Title: Hyperoxia versus room air in lungs of male C57BL/6 mice

Male C57BL/6 mice were injected with saline and then exposed for several days to either more than 95% oxygen or room air, a standard model of hyperoxic lung injury. Whole-lung extracts were analysed by HILIC LC-MS with positive electrospray, with compounds named by accurate mass.

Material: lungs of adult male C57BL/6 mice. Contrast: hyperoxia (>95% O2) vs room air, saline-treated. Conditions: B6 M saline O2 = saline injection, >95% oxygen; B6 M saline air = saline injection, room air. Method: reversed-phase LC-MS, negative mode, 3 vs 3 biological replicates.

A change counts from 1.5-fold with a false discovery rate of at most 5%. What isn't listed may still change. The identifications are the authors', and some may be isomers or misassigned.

Of 63 compounds tested, 1 was higher and 5 lower in “B6 M saline O2” than in “B6 M saline air”.

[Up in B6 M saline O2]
{"molecule": "Cystine", "fold": "4.1-fold"}

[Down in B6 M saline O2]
{"metabolite": "Cysteinesulfinic acid", "fold": "6.7-fold"}
{"metabolite": "Uric acid", "fold": "3.2-fold"}
{"metabolite": "Xanthine", "fold": "3.1-fold"}
{"metabolite": "N-Acetylneuraminic acid", "fold": "2.2-fold"}
{"metabolite": "Aspartic acid", "fold": "2-fold"}

Six compounds pass the test, and they echo the oxidative theme seen in hyperoxic lung: cystine is higher while cysteinesulfinic acid is much lower. Uric acid and xanthine, intermediates of purine breakdown, are also lower, as are N-acetylneuraminic acid and aspartate.